Title: HexCer 18:1;O3/25:0;O

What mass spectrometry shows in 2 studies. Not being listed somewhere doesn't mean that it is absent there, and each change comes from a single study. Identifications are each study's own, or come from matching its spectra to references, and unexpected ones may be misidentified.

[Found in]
• bulb (Allium sativum); 1 study
• aerial parts (Arabidopsis thaliana); 1 study
• fruit (Fragaria x ananassa); 1 study
• leaf (Lactuca sativa); 1 study
• fruit (Malus domestica); 1 study
• leaf (Ocimum basilicum); 1 study
• aerial parts (Oryza sativa); 1 study
• fruit (Solanum lycopersicum); 1 study
• aerial parts (Solanum melongena); 1 study